Polar metabolites in dog ileum samples

Samples came from the ileum, the last segment of the small intestine, of dogs euthanized for unrelated reasons, and polar metabolites were measured by hydrophilic-interaction LC-MS in positive mode. Whether the material was gut wall, luminal contents or a mix is not specified.

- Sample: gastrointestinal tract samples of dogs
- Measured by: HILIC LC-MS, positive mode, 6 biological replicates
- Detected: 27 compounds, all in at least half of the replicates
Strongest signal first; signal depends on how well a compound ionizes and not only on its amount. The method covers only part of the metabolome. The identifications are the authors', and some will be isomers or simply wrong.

- Choline
- Isoleucine
- Glutamic acid
- Tryptophan
- Homoserine
- Histidine
- Dimethylarginine
- Lysine
- N6,N6,N6-Trimethyllysine
- CAR 2:0
- Phytosphingosine
- CAR 4:0
- Serine
- Tyramine
- Tyrosine
- CAR 3:0
- Carnitine
- Histamine
- Aspartic acid
- PE 38:4
- CAR 14:1
- CAR 14:2
- CAR 12:1
- CAR 16:2
- Dihydrosphingosine
- Cytidine
- Adenosine

Choline and free amino acids lead the named features, alongside short-chain acylcarnitines such as acetylcarnitine. The sphingoid bases phytosphingosine and dihydrosphingosine appear here as well, along with the biogenic amines tyramine and histamine.